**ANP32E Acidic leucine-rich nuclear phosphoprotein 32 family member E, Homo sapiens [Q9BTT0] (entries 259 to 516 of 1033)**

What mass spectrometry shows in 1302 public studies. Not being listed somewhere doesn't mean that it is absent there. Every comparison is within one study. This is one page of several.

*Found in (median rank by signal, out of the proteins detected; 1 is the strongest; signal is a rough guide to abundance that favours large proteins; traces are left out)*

MM6 cells; no. 1000 of 5900 (1 study)
MIA PaCa-2 cells; no. 950 of 5000 (12 studies, middle half 740 to 1400)
HGEK-16 gingival keratinocytes (Homo sapiens with Aggregatibacter aphrophilus); no. 780 of 3300 (1 study)
SK-N-SH cells (Homo sapiens with West Nile virus); no. 770 of 3200 (1 study)
Panc 10.05 cells; no. 1000 of 5500 (1 study)
NUGC cells; no. 650 of 2200 (1 study)
SUM159PT cells; no. 1000 of 5600 (5 studies, 600 to 1900)
Calu-3 cells (Homo sapiens with Severe acute respiratory syndrome coronavirus 2); no. 1200 of 7400 (4 studies, 620 to 3800)
PL45 cells; no. 690 of 2500 (1 study)
SK-OV-3 cells; no. 870 of 3900 (5 studies, 610 to 1600)
BT40 cells; no. 950 of 4600 (1 study)
293T cells; no. 1000 of 5400 (2 studies, 590 to 1500)
HFFF-TERT fibroblasts (Homo sapiens with human cytomegalovirus); no. 1100 of 5800 (1 study)
NCI-H1650 cells; no. 820 of 3300 (1 study)
umbilical vein endothelial cells; no. 1000 of 5400 (5 studies, 770 to 3900)
medulloblastoma; no. 1300 of 7700 (2 studies, 560 to 1900)
cartilage chondrocytes; no. 800 of 3100 (1 study)
neutrophils; no. 770 of 2900 (5 studies, 140 to 1300)
glioblastoma cells; no. 1200 of 6400 (5 studies, 390 to 2700)
U2OS cells; no. 1000 of 5000 (19 studies, middle half 680 to 1100)
H460 cells; no. 1000 of 4800 (2 studies, 230 to 1800)
iPSC-derived cardiomyocytes; no. 980 of 4600 (8 studies, middle half 720 to 1100)
skin tumor; no. 1200 of 6500 (1 study)
cultured breast cell line; no. 1200 of 6900 (1 study)
HK-2 cells (Homo sapiens with Severe acute respiratory syndrome coronavirus 2); no. 960 of 4300 (1 study)
mammary xenograft tumor (Homo sapiens with Mus musculus); no. 1300 of 8100 (1 study)
intrahepatic cholangiocarcinoma cell lines; no. 760 of 2700 (1 study)
myotubes; no. 870 of 3500 (2 studies, 750 to 990)
pericytes (Homo sapiens with Severe acute respiratory syndrome coronavirus 2); no. 1200 of 6500 (1 study)
THP-1 macrophages; no. 930 of 4000 (10 studies, middle half 690 to 1200)
HT-29 cells; no. 1300 of 7100 (6 studies, 670 to 4200)
Ewing sarcoma cells; no. 1300 of 7300 (1 study)
C1R cells; no. 700 of 2200 (1 study)
OCI-Ly1 cells; no. 1300 of 7900 (1 study)
2102Ep cells; no. 840 of 3200 (1 study)
A1847 cells; no. 980 of 4400 (1 study)
gastric tumor tissue immune cells; no. 600 of 1600 (1 study)
Huh7 cells (Homo sapiens with MERS coronavirus); no. 1200 of 6900 (1 study)
THP-1 cells (Homo sapiens with Semliki Forest virus); no. 1000 of 4900 (1 study)
MCF10A cells; no. 1000 of 4500 (10 studies, middle half 890 to 1400)
gastric cancer cell lines; no. 1300 of 7500 (1 study)
NCI-H23 cells; no. 1100 of 5400 (2 studies, 760 to 1500)
urinary bladder; no. 1000 of 4600 (1 study)
KM12SM cells; no. 1200 of 6700 (1 study)
T24 cells; no. 1000 of 4400 (4 studies, 660 to 2300)
DKFZ-BT40 cells; no. 1100 of 5600 (1 study)
neural stem cell spheroids; no. 780 of 2600 (1 study)
JeKo-1 cells; no. 1100 of 5500 (1 study)
PANC-1 and stellate cell co-culture; no. 710 of 2200 (1 study)
lymphoblastoid cells; no. 920 of 3600 (2 studies, 660 to 1200)
HGEK-16 gingival keratinocytes (Homo sapiens with Aggregatibacter aphrophilus with Aggregatibacter actinomycetemcomitans); no. 880 of 3300 (1 study)
Merkel cell carcinoma xenograft tumor (Homo sapiens with Mus musculus); no. 1600 of 11000 (1 study)
Huh7 cells; no. 1300 of 7300 (10 studies, middle half 760 to 2000)
enteroids; no. 1200 of 6300 (1 study)
SNU-475 cells; no. 500 of 1000 (1 study)
92-1 cells; no. 840 of 2900 (1 study)
oral squamous cell carcinoma; no. 1100 of 4600 (1 study)
Capan-2 cells; no. 770 of 2400 (3 studies, 540 to 2400)
neuroblastoma cells; no. 750 of 2300 (2 studies, 410 to 1100)
OVSAHO cells; no. 1100 of 5000 (1 study)
ECRF24 cells; no. 900 of 3300 (1 study)
HGEK-16 gingival keratinocytes; no. 870 of 3100 (1 study)
HaCaT cells; no. 890 of 3200 (8 studies, middle half 670 to 1400)
A549 cells (Homo sapiens with Influenza A virus); no. 1300 of 7100 (4 studies, 1000 to 3200)
SW620 cells; no. 1100 of 5000 (6 studies, 770 to 2300)
GP2d cells; no. 1200 of 6200 (1 study)
iPSC-derived neurons; no. 1300 of 6800 (6 studies, 300 to 2000)
Calu-3 cells; no. 1400 of 7400 (2 studies, 640 to 2100)
DLD-1 cells; no. 990 of 3800 (9 studies, middle half 860 to 1200)
cortical organoids; no. 1100 of 4800 (5 studies, 660 to 1800)
MCF-7 cells; no. 1100 of 4400 (34 studies, middle half 650 to 1400)
MEL202 R625G-DEG cells; no. 1400 of 7900 (1 study)
triple-negative breast cancer cells; no. 770 of 2300 (1 study)
HCT-15 cells; no. 1200 of 5900 (2 studies, 1100 to 1400)
HGEK-16 gingival keratinocytes (Homo sapiens with Aggregatibacter actinomycetemcomitans); no. 930 of 3300 (1 study)
bone marrow mesenchymal progenitor cells; no. 950 of 3500 (1 study)
stem cell-derived cardiomyocyte aggregates; no. 1000 of 4000 (1 study)
RD cells; no. 1400 of 7700 (2 studies, 820 to 2000)
BJ fibroblasts; no. 820 of 2500 (1 study)
stem cell-derived islets; no. 1100 of 4700 (1 study)
WM239A cells; no. 1400 of 7200 (1 study)
dermal interstitial fluid; no. 590 of 1300 (1 study)
293T cells (Homo sapiens with Severe acute respiratory syndrome coronavirus 2); no. 1400 of 7600 (1 study)
Huh7 cells (Homo sapiens with SARS coronavirus); no. 1300 of 6500 (1 study)
EBC-1 cells; no. 1200 of 5000 (2 studies, 550 to 1800)
brainstem organoids; no. 910 of 3000 (1 study)
COR-L24 cells; no. 1500 of 8500 (1 study)
MDA-MB-468 cells; no. 1200 of 5600 (5 studies, 650 to 2000)
melanoma; no. 1400 of 7300 (3 studies, 860 to 1500)
monocyte-derived mature dendritic cells (Homo sapiens with Human alphaherpesvirus 1); no. 1000 of 3900 (1 study)
cerebellum; no. 1000 of 3700 (4 studies, 940 to 1600)
RC-K8 cells; no. 1500 of 7800 (1 study)
WPMY-1 cells; no. 930 of 3100 (1 study)
A673 cells; no. 1300 of 5900 (2 studies, 740 to 1900)
NCI-H838 cells; no. 950 of 3100 (1 study)
DKFZ-BT66 cells; no. 1300 of 5700 (1 study)
embryonic stem cells; no. 1400 of 7100 (6 studies, 420 to 4300)
NCI-H1975 cells; no. 1300 of 5500 (2 studies, 550 to 2000)
HEK293T cells (Homo sapiens with Human immunodeficiency virus 1); no. 510 of 890 (1 study)
HEL cells; no. 1300 of 5500 (1 study)
A549 cells; no. 1400 of 6200 (29 studies, middle half 980 to 1900)
olfactory neuroepithelial cells; no. 940 of 2900 (1 study)
SW1710 cells; no. 880 of 2500 (1 study)
T47D cells; no. 1100 of 4300 (8 studies, middle half 940 to 1600)
glioblastoma stem cells; no. 1000 of 3400 (1 study)
C-33 A cells; no. 640 of 1400 (1 study)
pericytes (Homo sapiens with Human immunodeficiency virus 1 with Severe acute respiratory syndrome coronavirus 2); no. 1400 of 6500 (1 study)
liver metastasis; no. 1500 of 7000 (1 study)
monocyte-derived mature dendritic cells (Homo sapiens with Human alphaherpesvirus 2); no. 1100 of 3900 (1 study)
monocyte-derived mature dendritic cells; no. 1100 of 3900 (1 study)
HUVEC; no. 1400 of 6500 (5 studies, 970 to 1600)
SK-HEP-1 cells; no. 1100 of 3600 (1 study)
intestinal organoid monolayers (Homo sapiens with microbial community); no. 1400 of 6300 (1 study)
adipose tissue mast cells; no. 960 of 3000 (1 study)
MDA-MB-231 cells; no. 1100 of 4200 (37 studies, middle half 690 to 1500)
JJN-3 cells; no. 1600 of 8400 (1 study)
head and neck squamous cell carcinoma tumor; no. 1700 of 9200 (1 study)
podocytes; no. 870 of 2400 (1 study)
ChiPS4 cells; no. 1100 of 3900 (1 study)
H441 cells; no. 1600 of 7700 (2 studies, 1300 to 1800)
Kasumi-1 cells; no. 1300 of 5000 (2 studies, 870 to 1700)
upper respiratory tract swabs (Homo sapiens with Severe acute respiratory syndrome coronavirus 2); no. 620 of 1200 (1 study)
ovarian tumor; no. 1500 of 7300 (3 studies, 1100 to 1600)
SK-N-BE(2) cells (Homo sapiens with Human alphaherpesvirus 3); no. 1300 of 5600 (1 study)
mature monocyte-derived dendritic cells (Homo sapiens with human herpesvirus 2); no. 1100 of 3800 (1 study)
naive pluripotent stem cells; no. 1200 of 4300 (1 study)
SW1463 cells; no. 1700 of 8600 (1 study)
786-O cells; no. 780 of 1900 (2 studies, 780 to 790)
H4 cells; no. 1300 of 5100 (1 study)
gingival crevicular fluid; no. 540 of 880 (1 study)
1BR3-hTERT cells; no. 1500 of 7400 (1 study)
CaOV3 cells; no. 1300 of 5000 (1 study)
osteosarcoma cells; no. 1500 of 7100 (1 study)
LGG275 astrocytoma cells; no. 1300 of 5300 (1 study)
pluripotent stem cells; no. 1400 of 5600 (1 study)
umbilical cord blood; no. 860 of 2200 (1 study)
neurons; no. 1400 of 5800 (1 study)
MKN cells; no. 870 of 2200 (1 study)
OECM-1 cells; no. 1500 of 6700 (1 study)
brain endothelial cells; no. 1700 of 8500 (1 study)
NCI-H292 cells; no. 830 of 2000 (1 study)
SUIT-2 cells; no. 880 of 2300 (2 studies, 780 to 990)
KGN cells; no. 1200 of 4100 (3 studies, 560 to 1300)
SCC-25 cells; no. 1100 of 3300 (1 study)
RKO cells; no. 1400 of 5600 (8 studies, middle half 1200 to 2300)
SK-MEL-2 cells; no. 1500 of 6600 (1 study)
HepG2 cells; no. 1400 of 5800 (21 studies, middle half 780 to 2000)
A549-hACE2 cells; no. 1500 of 6700 (1 study)
mature monocyte-derived dendritic cells (Homo sapiens with human herpesvirus 1); no. 1100 of 3800 (1 study)
LNCaP-abl cells; no. 810 of 1900 (1 study)
SKOV3-IP1 cells; no. 1500 of 6300 (1 study)
skin mast cells; no. 1000 of 2900 (1 study)
H1299 cells; no. 1600 of 7300 (3 studies, 1400 to 4700)
temporal cortex; no. 1400 of 5300 (1 study)
U-87 MG cells; no. 1400 of 5200 (4 studies, 1200 to 2600)
kidney tubulointerstitium; no. 1600 of 6800 (1 study)
endothelial colony forming cells; no. 1800 of 8300 (1 study)
EA.hy926 cells; no. 1700 of 7900 (2 studies, 1100 to 2300)
RCC4 cells; no. 1500 of 6300 (1 study)
A549-hACE2 cells (Homo sapiens with Severe acute respiratory syndrome coronavirus 2); no. 1600 of 6700 (1 study)
BE(2)-C cells; no. 1400 of 5400 (2 studies, 320 to 2600)
metastatic tumor; no. 900 of 2100 (1 study)
HPAC cells; no. 960 of 2400 (3 studies, 890 to 1500)
HBEC3-KT cells; no. 1300 of 4600 (1 study)
BxPC-3 cells; no. 1100 of 3300 (3 studies, 1100 to 1200)
CFPAC-1 cells; no. 920 of 2200 (2 studies, 850 to 990)
Caki-2 cells; no. 1100 of 3300 (1 study)
mature monocyte-derived dendritic cells; no. 1200 of 3800 (1 study)
KMS-34 cells; no. 1400 of 4700 (1 study)
placenta barrier model; no. 1700 of 7000 (1 study)
trophectoderm-like cells; no. 1800 of 8600 (1 study)
anterior lens capsule; no. 1500 of 5500 (1 study)
acute myeloid leukemia cells; no. 1300 of 4300 (1 study)
bone marrow stromal stem cells; no. 1200 of 3700 (1 study)
QH cells; no. 1200 of 3500 (1 study)
pancreatic islets; no. 1500 of 5200 (2 studies, 760 to 2200)
UPMD2 cells; no. 1100 of 3200 (1 study)
PC-3 cells; no. 1600 of 5800 (10 studies, middle half 1300 to 2300)
tumor interstitial fluid; no. 970 of 2200 (1 study)
WM-266-4 cells; no. 1000 of 2500 (1 study)
UPMM3 cells; no. 1200 of 3200 (1 study)
OE19 cells; no. 1200 of 3200 (1 study)
left ventricle myocardium; no. 850 of 1700 (2 studies, 420 to 1300)
coronary artery smooth muscle cells; no. 1200 of 3600 (2 studies, 1200 to 1300)
C-28/I2 cells; no. 1300 of 3800 (1 study)
dermis; no. 1000 of 2500 (2 studies, 820 to 1300)
LN-18 cells; no. 980 of 2300 (1 study)
H292 cells; no. 850 of 1700 (1 study)
SiHa cells (Homo sapiens with Human papillomavirus type 16); no. 1300 of 3900 (1 study)
transplanted colon organoids; no. 1400 of 4700 (1 study)
adrenal gland; no. 1700 of 6300 (3 studies, 1200 to 3400)
Caco-2 cells (Homo sapiens with Severe acute respiratory syndrome coronavirus 2); no. 1500 of 4900 (3 studies, 870 to 2300)
microglia; no. 1800 of 7200 (1 study)
bronchoalveolar lavage fluid; no. 1400 of 4600 (1 study)
iPSC-derived midbrain dopaminergic neurons; no. 1700 of 6800 (2 studies, 1600 to 1900)
iPSC-derived neuronal cells; no. 1900 of 7600 (1 study)
HepAD38 cells; no. 1400 of 4400 (1 study)
dermal microvascular endothelial cells; no. 1700 of 6700 (2 studies, 1500 to 2000)
SNU-387 cells; no. 1700 of 6300 (2 studies, 1100 to 2300)
KM12 cells; no. 1600 of 5500 (2 studies, 790 to 2400)
dermal lymphatic endothelial cells; no. 1500 of 4600 (1 study)
kidney endothelial cells; no. 2000 of 8500 (1 study)
AGS cells; no. 1600 of 5300 (3 studies, 1300 to 1600)
MDA-MB-231-LM2 cells; no. 1600 of 5600 (1 study)
lung endothelial cells; no. 2000 of 8500 (1 study)
medulloblastoma tumor; no. 2000 of 8300 (1 study)
iPSC-derived neural cells; no. 2000 of 8300 (1 study)
monocyte-derived macrophages; no. 1700 of 5800 (5 studies, 1100 to 3500)
skin; no. 1300 of 3300 (6 studies, 1100 to 1500)
Huh7 cells (Homo sapiens with Severe acute respiratory syndrome coronavirus 2); no. 1700 of 5900 (2 studies, 1400 to 2000)
C3A cells; no. 1300 of 3400 (1 study)
skin fibroblasts; no. 1400 of 4100 (7 studies, 900 to 2300)
aortic endothelial cells; no. 1700 of 6100 (2 studies, 1600 to 1800)
olfactory mucosa; no. 1300 of 3300 (1 study)
lymph node; no. 990 of 2000 (1 study)
cortical neurons; no. 1000 of 2200 (1 study)
A549 cells (Homo sapiens with Simian adenovirus Y25 with Severe acute respiratory syndrome coronavirus 2); no. 1800 of 6400 (1 study)
MCF7-TR cells; no. 1200 of 3100 (1 study)
pericytes; no. 1800 of 6500 (1 study)
fibroblasts (Homo sapiens with human cytomegalovirus); no. 1800 of 6600 (1 study)
epithelial cells; no. 1200 of 2900 (1 study)
mesenchymal stem cells; no. 1900 of 6800 (3 studies, 1500 to 3900)
LS180 cells; no. 2300 of 11000 (1 study)
granulosa cells; no. 1500 of 4600 (3 studies, 960 to 1500)
SCC13 cells; no. 1500 of 4400 (1 study)
SUIT-2.028 cells; no. 940 of 1700 (1 study)
pancreatic duct-like organoids; no. 1600 of 5200 (2 studies, 1000 to 2200)
embryoid bodies; no. 1900 of 7200 (1 study)
nasal epithelium ALI culture (Homo sapiens with Severe acute respiratory syndrome coronavirus 2); no. 1500 of 4300 (1 study)
nasal epithelium ALI culture; no. 1500 of 4300 (1 study)
hTERT-BJ-5ta fibroblasts; no. 1100 of 2300 (1 study)
U251 cells; no. 1700 of 5400 (3 studies, 1100 to 3700)
astrocytes (Homo sapiens with Human immunodeficiency virus 1 with Severe acute respiratory syndrome coronavirus 2); no. 1700 of 5600 (1 study)
Hs 766T cells; no. 1100 of 2400 (2 studies, 920 to 1300)
colorectal cancer organoids; no. 1800 of 6200 (3 studies, 1300 to 3600)
SU.86.86 cells; no. 2000 of 7900 (1 study)
ACH-3P cells; no. 1200 of 2600 (1 study)
OE33 cells; no. 1600 of 4600 (2 studies, 1500 to 1600)
iPSC-derived macrophages; no. 1700 of 5300 (3 studies, 1600 to 1800)
RPTEC/TERT1 cells; no. 1300 of 3300 (2 studies, 1200 to 1400)
TT cells; no. 2100 of 8100 (1 study)
placental villi; no. 1300 of 3200 (1 study)
bone marrow plasma cells; no. 1500 of 3900 (1 study)
UM-UC-3 cells; no. 1500 of 4100 (2 studies, 1200 to 1800)
femoral artery; no. 1400 of 3600 (1 study)
HFF-1 cells; no. 1700 of 5400 (3 studies, 1400 to 2100)
astrocytes (Homo sapiens with Severe acute respiratory syndrome coronavirus 2); no. 1800 of 5600 (1 study)
BT12 cells; no. 1100 of 2400 (1 study)
myoblasts; no. 1200 of 2700 (2 studies, 1100 to 1400)
pancreatic ductal adenocarcinoma cells; no. 890 of 1400 (1 study)
pheochromocytoma cells; no. 1400 of 3600 (1 study)
exocrine pancreas parenchyma; no. 1200 of 2500 (1 study)
H1792 cells; no. 1300 of 2900 (1 study)
adipose-derived stem cells; no. 1300 of 3100 (1 study)
HPAF-II cells; no. 1500 of 3800 (2 studies, 1000 to 1900)
BT-549 cells; no. 1800 of 5900 (4 studies, 1100 to 2800)
UPMM2 cells; no. 1300 of 3000 (1 study)
BJ-5ta cells; no. 1900 of 6400 (1 study)